PA4486 (Carboxymuconolactone decarboxylase-like domain-containing protein), Pseudomonas aeruginosa

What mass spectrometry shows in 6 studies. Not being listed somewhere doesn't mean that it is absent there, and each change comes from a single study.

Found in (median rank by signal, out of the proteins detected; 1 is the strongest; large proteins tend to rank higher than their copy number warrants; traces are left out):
  cultured cells  #1900 of 3800 (5 studies, 1200 to 2700)

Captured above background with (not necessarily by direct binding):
  heme probe IW02 vs DMSO [probe-labelled, biotin-enriched proteins from Pseudomonas aeruginosa PAO1 cells]: 3x (n=4)
  heme probe IW28 vs DMSO [probe-labelled, biotin-enriched proteins from Pseudomonas aeruginosa PAO1 cells]: 2x (n=4)